VPS13 Intermembrane lipid transfer protein VPS13 in Saccharomyces cerevisiae [Q07878]

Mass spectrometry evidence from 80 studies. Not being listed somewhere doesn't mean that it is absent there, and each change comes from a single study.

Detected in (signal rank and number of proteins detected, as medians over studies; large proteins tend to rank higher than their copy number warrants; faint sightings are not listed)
- cultured cells; rank 980 of 3300 (63 studies, middle half 600 to 1400)
- meiotic cells; rank 890 of 2600 (1 study)
- colonies; rank 1000 of 2500 (1 study)

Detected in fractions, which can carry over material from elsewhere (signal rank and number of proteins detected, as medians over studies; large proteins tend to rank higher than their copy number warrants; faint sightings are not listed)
- cultured cells, carbonate-washed membranes; rank 95 of 2900 (1 study)
- cultured cells, crude membranes; rank 120 of 3500 (1 study)
- cultured cells, insoluble fraction; rank 140 of 3000 (2 studies, 88 to 200)
- cultured cells, vacuolar membrane; rank 150 of 2600 (1 study)
- cultured cells, soluble fraction; rank 250 of 2700 (1 study)
- cultured cells, vacuoles; rank 210 of 1600 (4 studies, 10 to 420)
- cultured cells, chromatin; rank 350 of 4300 (2 studies, 260 to 450)
- cultured cells, nucleus; rank 350 of 3400 (1 study)
- cultured cells, ER membranes, Elo3 immunoisolation; rank 360 of 2100 (1 study)
- cultured cells, ER membranes, Rtn1 immunoisolation; rank 370 of 1600 (1 study)
- cultured cells, mitochondria; rank 820 of 2900 (2 studies, 800 to 850)
- cultured cells, 24,000 g pellet; rank 900 of 3400 (1 study)
- cultured cells, 12,000 g pellet; rank 960 of 3600 (1 study)

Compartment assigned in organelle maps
- endosome; yeast cells

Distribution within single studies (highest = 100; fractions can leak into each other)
- fractions of cultured cells: carbonate-washed membranes 100, crude membranes 82, ER membranes, Rtn1 immunoisolation 72, whole 57
- fractions of cultured cells: 12,000 g pellet 100, 24,000 g pellet 98, 78,000 g pellet 61, 6,000 g pellet 61, down to cytosol 15

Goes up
- 42 °C for 30 min vs 25 °C [Saccharomyces cerevisiae cultures (total lysate)]: 1.9× (n=3)
- 37 °C for 60 min vs 25 °C, wild type [Saccharomyces cerevisiae cells]: 2.1× (n=3)

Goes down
- psr1 psr2 double deletion vs wild type [Saccharomyces cerevisiae P1 strain colonies grown 4 days on GMA medium]: 1.5× (n=3)
- 46 °C for 30 min vs 25 °C [soluble fraction of Saccharomyces cerevisiae cultures]: 4.2× (n=3)
- desiccated and rehydrated soluble fraction vs total lysate [clarified lysate of Saccharomyces cerevisiae BY4742 cells from log-phase culture]: 1.8× (n=3)

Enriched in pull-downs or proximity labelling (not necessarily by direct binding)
- ALFA-tagged Lcb1 lacking transmembrane helix 1 pull-down vs untagged control pull-down [anti-ALFA pull-downs from Saccharomyces cerevisiae cells]: 3× (n=3)
- Pex3-TurboID pull-down vs control without TurboID, both with 100 µM biotin for 3 h [streptavidin pull-downs from Saccharomyces cerevisiae cells overexpressing Pex3 under the TEF1 promoter, grown in YPAD with biotin]: quantified only in Pex3-TurboID (n=3)

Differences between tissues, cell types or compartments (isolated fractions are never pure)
- Elo3-isolated ER membranes vs whole cell lysate [Saccharomyces cerevisiae cells expressing Elo3 bait grown in SCD complete medium]: 2× higher (n=3)
- Rtn1-isolated ER membranes vs whole cell lysate [Saccharomyces cerevisiae cells expressing Rtn1 bait grown in SCD complete medium]: 2.2× higher (n=3)

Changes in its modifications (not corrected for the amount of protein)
- S1364 phosphorylation (Q07878): 8 days of starvation vs exponential growth, both untreated [Saccharomyces cerevisiae cells grown in SD medium]: 1.9× higher (n=3)
- S1364 phosphorylation (Q07878): starvation vs exponential growth [Saccharomyces cerevisiae BY4741 cells]: 3.1× higher (n=2)
- S1695 phosphorylation (Q07878): 8 days of starvation vs exponential growth, both untreated [Saccharomyces cerevisiae cells grown in SD medium]: quantified only in day 8 untreated (n=3)
- S1695 phosphorylation (Q07878): nitrogen starvation vs exponential growth, wild type [Saccharomyces cerevisiae wild-type cells grown in synthetic dextrose complete medium]: 1.8× higher (n=6)
- S1715 phosphorylation (Q07878): starvation vs exponential growth [Saccharomyces cerevisiae BY4741 cells]: 3.3× higher (n=2)
- S1731 phosphorylation (Q07878): starvation vs exponential growth [Saccharomyces cerevisiae BY4741 cells]: 1.7× lower (n=2)
- S436 phosphorylation (Q07878): starvation vs exponential growth [Saccharomyces cerevisiae BY4741 cells]: 3.4× higher (n=2)
- S442 phosphorylation (Q07878): nitrogen starvation vs exponential growth, wild type [Saccharomyces cerevisiae wild-type cells grown in synthetic dextrose complete medium]: 6.1× higher (n=6)
- S450 phosphorylation (Q07878): nitrogen starvation vs exponential growth, wild type [Saccharomyces cerevisiae wild-type cells grown in synthetic dextrose complete medium]: 7.1× higher (n=6)
- S453 phosphorylation (Q07878): nitrogen starvation vs exponential growth, wild type [Saccharomyces cerevisiae wild-type cells grown in synthetic dextrose complete medium]: 13× higher (n=6)
- T1379 phosphorylation (Q07878): 8 days of starvation vs exponential growth, both untreated [Saccharomyces cerevisiae cells grown in SD medium]: quantified only in day 8 untreated (n=3)
- T1379 phosphorylation (Q07878): nitrogen starvation vs exponential growth, wild type [Saccharomyces cerevisiae wild-type cells grown in synthetic dextrose complete medium]: 2.8× higher (n=6)
- T1379 phosphorylation (Q07878): starvation vs exponential growth [Saccharomyces cerevisiae BY4741 cells]: 25× higher (n=2)
- T438 phosphorylation (Q07878): nitrogen starvation vs exponential growth, wild type [Saccharomyces cerevisiae wild-type cells grown in synthetic dextrose complete medium]: 1.6× higher (n=6)